Mus musculus B-cell CLL/lymphoma 9 protein (Bcl9)

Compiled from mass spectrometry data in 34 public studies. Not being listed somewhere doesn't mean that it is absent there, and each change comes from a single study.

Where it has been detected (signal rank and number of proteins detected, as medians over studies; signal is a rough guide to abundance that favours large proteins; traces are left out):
* MIN6 cells — #1200 of 8300 (1 study)
* embryo head — #2200 of 7400 (1 study)
* primary neurons — #2600 of 9200 (1 study)
* cortical neurons (Mus musculus with West Nile virus) — #2200 of 4800 (1 study)
* hepatoma cells — #3500 of 8600 (1 study)
* embryonic cerebral cortex — #3100 of 6200 (2 studies, 2800 to 3300)
* microglia — #3400 of 5800 (2 studies, 3200 to 3600)
* activated B cells — #4000 of 7800 (2 studies, 2400 to 5500)
* cortex — #3800 of 6700 (1 study)
* hippocampus — #3900 of 6800 (1 study)
* neocortex — #3500 of 5100 (1 study)
* head — #3900 of 5800 (1 study)
* posterior presomitic mesoderm — #4400 of 7400 (1 study)
* somites — #4600 of 7500 (1 study)
* anterior presomitic mesoderm — #4800 of 7500 (1 study)
* liver — #4800 of 7200 (1 study)
* embryonic fibroblasts — #5300 of 8000 (2 studies, 4500 to 6100)
* blood progenitor cells — #5600 of 8300 (1 study)

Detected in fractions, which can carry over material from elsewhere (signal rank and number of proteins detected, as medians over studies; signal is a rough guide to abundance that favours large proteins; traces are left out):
* RAW264.7 cells, phagosomes — #690 of 2800 (1 study)

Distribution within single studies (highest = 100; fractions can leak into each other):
* fractions of neural stem cells: cytosol 100, whole 87, nucleus 10

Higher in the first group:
* Dot1l knockout vs wild type, in mouse CD8 T cells activated and expanded in culture for 8 days: 2.2x (n=4)
* 96 h vs 0 h, in mouse embryonic stem cell-derived gastruloids: quantified only in 96 h (n=3)

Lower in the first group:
* rapamycin vs no rapamycin, both with anti-IgM + anti-CD40 + IL-4, in primary B cells from mouse lymph nodes, activated in culture: quantified only in IgM+CD40+IL-4 (n=3)
* CD3/CD28 activation for 24 h vs non-stimulated, empty vector, in primary CD4+ T cells from mice transduced with an empty vector: 2x (n=4)
* CD3/CD28 activation for 48 h vs non-stimulated, empty vector, in primary CD4+ T cells from mice transduced with an empty vector: 2.6x (n=4)
* tirapazamine-resistant subline (kept in 5 µM tirapazamine) vs parental line, in mouse MH22a hepatoma cells: 1.5x (n=3)
* zygotene vs leptotene spermatocytes, in sorted male germ cells from mouse testis: 2.5x (n=3)

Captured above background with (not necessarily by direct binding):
* APEX2-CDK3 proximity labeling vs control AAV, in biotin-phenol proximity-labeled streptavidin pull-downs from AAV-infected primary mouse cortical neurons: quantified only in APEX2-CDK3 (n=3)
* biotin-labelled p300 proximity pull-down vs no-biotin control, in streptavidin pull-downs from mouse embryonic stem cells expressing a p300 proximity-labelling fusion: quantified only in Plus biotin (n=6)
* biotin-labelled p300 proximity pull-down vs no-biotin control, in streptavidin pull-downs from mouse gastruloids expressing a p300 proximity-labelling fusion: 4.9x (n=3)
* E2f4 antibody pull-down vs control IgG pull-down, in Trim33 wild-type cells, in anti-E2f4 and control IgG immunoprecipitates from mouse p19/Nras cells: quantified only in WT E2f4 IP (n=3)

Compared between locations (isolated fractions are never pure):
* nucleus vs whole cell input, in mouse neural stem cells: 8.6x lower (n=4)
* nucleus vs cytosol, in mouse neural stem cells: 10x lower (n=4)

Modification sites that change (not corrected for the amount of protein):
* S102 phosphorylation (Q9D219): JAK2 V617F vs wild-type JAK2, both untreated, in mouse Ba/F3 pro-B cells expressing JAK2: quantified only in V617F untreated (n=4)
* S102 phosphorylation (Q9D219): ruxolitinib and EPO vs EPO alone, wild-type JAK2, in mouse Ba/F3 pro-B cells expressing JAK2: 4.8x lower (n=4)
* S104 phosphorylation (Q9D219): insulin (100 nM, 10 min) vs no insulin, in control cells, in mouse 3T3-L1 adipocytes differentiated in culture: 2.6x higher (n=6)
* S104 phosphorylation (Q9D219): insulin (100 nM, 10 min) vs no insulin, in dexamethasone-treated cells, in mouse 3T3-L1 adipocytes differentiated in culture: 2x higher (n=4)
* S104 phosphorylation (Q9D219): insulin (100 nM, 10 min) vs no insulin, in TNF-treated cells, in mouse 3T3-L1 adipocytes differentiated in culture: 2.6x higher (n=4)
* S104 phosphorylation (Q9D219): insulin (100 nM, 10 min) vs no insulin, in MPQ-treated cells, in mouse 3T3-L1 adipocytes differentiated in culture: 3.1x higher (n=4)
* S104 phosphorylation (Q9D219): antimycin A vs untreated, both unstimulated, in mouse 3T3-L1 adipocytes differentiated in culture: 1.8x higher (n=4)
* S104 phosphorylation (Q9D219): ruxolitinib and EPO vs EPO alone, wild-type JAK2, in mouse Ba/F3 pro-B cells expressing JAK2: 2.3x lower (n=4)
* S104 phosphorylation (Q9D219): quizartinib (1.5 h) vs untreated, in mouse Ba/F3 cells expressing FLT3-ITD with the insertion in the juxtamembrane domain: 2.8x lower (n=4)
* S104 phosphorylation (Q9D219): quizartinib (24 h) vs untreated, in mouse Ba/F3 cells expressing FLT3-ITD with the insertion in the juxtamembrane domain: 2.3x lower (n=4)
* S104 phosphorylation (Q9D219): HBSS starvation (1 h) vs fed DMEM, in ULK1-re-expressing cells, in ULK1/ULK2 double knockout mouse embryonic fibroblasts: 2.1x lower (n=5)
* S104 phosphorylation (Q9D219): day 3 vs day 1 after plating, Erk1 R84H, in mouse NIH3T3 cell clones stably expressing human Erk1: 2x higher (n=3)
* S107 phosphorylation (Q9D219): JAK2 V617F vs wild-type JAK2, both untreated, in mouse Ba/F3 pro-B cells expressing JAK2: quantified only in WT untreated (n=4)
* S278 phosphorylation (Q9D219): day 3 vs day 1 after plating, wild-type Erk1, in mouse NIH3T3 cell clones stably expressing human Erk1: 2.1x higher (n=3)
* S62 phosphorylation (Q9D219): HBSS starvation (1 h) vs fed DMEM, in ULK1-re-expressing cells, in ULK1/ULK2 double knockout mouse embryonic fibroblasts: 2x lower (n=5)
* S872 phosphorylation (Q9D219): insulin (100 nM, 10 min) vs no insulin, in control cells, in mouse 3T3-L1 adipocytes differentiated in culture: quantified only in control insulin (n=6)
* S872 phosphorylation (Q9D219): insulin (100 nM, 10 min) vs no insulin, in dexamethasone-treated cells, in mouse 3T3-L1 adipocytes differentiated in culture: quantified only in dex insulin (n=4)
* S872 phosphorylation (Q9D219): insulin (100 nM, 10 min) vs no insulin, in MPQ-treated cells, in mouse 3T3-L1 adipocytes differentiated in culture: quantified only in MPQ insulin (n=4)
* S877 phosphorylation (Q9D219): EPO vs untreated, wild-type JAK2, in mouse Ba/F3 pro-B cells expressing JAK2: 2.5x higher (n=4)
* S877 phosphorylation (Q9D219): ruxolitinib and EPO vs EPO alone, wild-type JAK2, in mouse Ba/F3 pro-B cells expressing JAK2: 3.2x lower (n=4)
* S884 phosphorylation (Q9D219): insulin (100 nM, 10 min) vs no insulin, in MPQ-treated cells, in mouse 3T3-L1 adipocytes differentiated in culture: quantified only in MPQ insulin (n=4)
* S906 phosphorylation (Q9D219): insulin (100 nM, 10 min) vs no insulin, in control cells, in mouse 3T3-L1 adipocytes differentiated in culture: 2.9x higher (n=6)
* S906 phosphorylation (Q9D219): antimycin A vs untreated, both insulin-stimulated, in mouse 3T3-L1 adipocytes differentiated in culture: 3.2x lower (n=4)
* S906 phosphorylation (Q9D219): dexamethasone vs untreated, both unstimulated, in mouse 3T3-L1 adipocytes differentiated in culture: 2.3x higher (n=4)
* S906 and/or S916 phosphorylation (Q9D219): 30 min of epiblast-like cell induction vs untreated, in mouse embryonic stem cells (E14TG2a) differentiated towards epiblast-like cells: 3.2x higher (n=4)
* S916 phosphorylation (Q9D219): insulin (100 nM, 10 min) vs no insulin, in control cells, in mouse 3T3-L1 adipocytes differentiated in culture: 1.7x higher (n=6)
* S916 phosphorylation (Q9D219): insulin (100 nM, 10 min) vs no insulin, in MPQ-treated cells, in mouse 3T3-L1 adipocytes differentiated in culture: 2x higher (n=4)
* S916 phosphorylation (Q9D219): chronic insulin vs untreated, both insulin-stimulated, in mouse 3T3-L1 adipocytes differentiated in culture: 2.2x lower (n=4)
* S916 phosphorylation (Q9D219): JAK2 V617F vs wild-type JAK2, both untreated, in mouse Ba/F3 pro-B cells expressing JAK2: quantified only in WT untreated (n=4)
* S916 phosphorylation (Q9D219): ruxolitinib and EPO vs EPO alone, wild-type JAK2, in mouse Ba/F3 pro-B cells expressing JAK2: 2x lower (n=4)
* T155 phosphorylation (Q9D219): dexamethasone vs untreated, both insulin-stimulated, in mouse 3T3-L1 adipocytes differentiated in culture: 2x higher (n=4)
* T155 phosphorylation (Q9D219): JAK2 V617F vs wild-type JAK2, both untreated, in mouse Ba/F3 pro-B cells expressing JAK2: 2.2x lower (n=4)
* T155 phosphorylation (Q9D219): Fgfr2 lacking exon 18 overexpression vs GFP, in mouse NMuMG mammary epithelial cells stably expressing the indicated construct: 1.7x higher (n=4)
* T315 phosphorylation (Q9D219): Ybx1 shRNA knockdown vs non-targeting shRNA, in mouse Ba/F3 pro-B cells expressing JAK2 V617F: 1.8x lower (n=4)
* T315 phosphorylation (Q9D219): Fgfr2 lacking exon 18 overexpression vs GFP, in mouse NMuMG mammary epithelial cells stably expressing the indicated construct: 1.7x higher (n=4)
* T866 phosphorylation (Q9D219): ruxolitinib and EPO vs EPO alone, wild-type JAK2, in mouse Ba/F3 pro-B cells expressing JAK2: 3.2x lower (n=4)
* T866 phosphorylation (Q9D219): HBSS starvation (1 h) vs fed DMEM, in ULK1-re-expressing cells, in ULK1/ULK2 double knockout mouse embryonic fibroblasts: 2.5x lower (n=5)